Title: rlmN (Probable dual-specificity RNA methyltransferase RlmN) in Bacillus subtilis

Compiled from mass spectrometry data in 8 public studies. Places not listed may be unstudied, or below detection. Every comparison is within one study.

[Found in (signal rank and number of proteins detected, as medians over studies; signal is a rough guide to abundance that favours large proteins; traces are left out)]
  cultured cells: no. 490 of 1700 (6 studies, 440 to 910)
  pellicle biofilm: no. 1000 of 2500 (1 study)

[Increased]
  Bacillus subtilis 168 cells grown in LB | ymcA deletion vs wild type, late exponential phase | 1.5-fold (n=4)

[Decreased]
  crude membrane fraction of Bacillus subtilis 168 carrying pRAG3::isaA grown in LB medium | subtilin-induced IsaA production (2 h) vs non-induced | quantified only in non-induced (n=3)
  Bacillus subtilis PY79 wild-type cells | 3% ethanol (60 min) vs untreated | 3.8-fold (n=3)
  Bacillus subtilis PY79 cells with clean deletion of rsbRA-rsbS and all other stressosome components | 3% ethanol (60 min) vs untreated, in stressosome deletion strain | 3.9-fold (n=3)
  Bacillus subtilis PY79 cells with stop codons in rsbRA and rsbS and deletion of other stressosome components | 3% ethanol (60 min) vs untreated, in rsbRA/rsbS stop-codon strain | 3.2-fold (n=3)
  Bacillus subtilis cultures grown in LB medium at 37 °C | 60 min at 54 °C vs before heat shock, wild type | 2.1-fold (n=3)
  Bacillus subtilis cultures grown in LB medium at 37 °C | 15 min at 54 °C vs before heat shock, ymcA deletion | 2.4-fold (n=3)
  Bacillus subtilis cultures grown in LB medium at 37 °C | 30 min at 54 °C vs before heat shock, ymcA deletion | 2.7-fold (n=3)
  Bacillus subtilis cultures grown in LB medium at 37 °C | 60 min at 54 °C vs before heat shock, ymcA deletion | 3-fold (n=3)
  Bacillus subtilis 168 cells grown in LB | transition phase vs late exponential phase, wild type | 2.1-fold (n=4)
  Bacillus subtilis 168 cells grown in LB | transition phase vs late exponential phase, ymcA deletion | 2.6-fold (n=4)
  Bacillus subtilis 168 cells grown in LB | transition phase vs late exponential phase, (p)ppGpp0 mutant | 1.9-fold (n=4)
  pellicle biofilm of Bacillus subtilis NCIB 3610 | 20 h vs 8 h of biofilm growth | 6.7-fold (n=3)
  pellicle biofilm of Bacillus subtilis NCIB 3610 | 32 h vs 8 h of biofilm growth | 4.8-fold (n=3)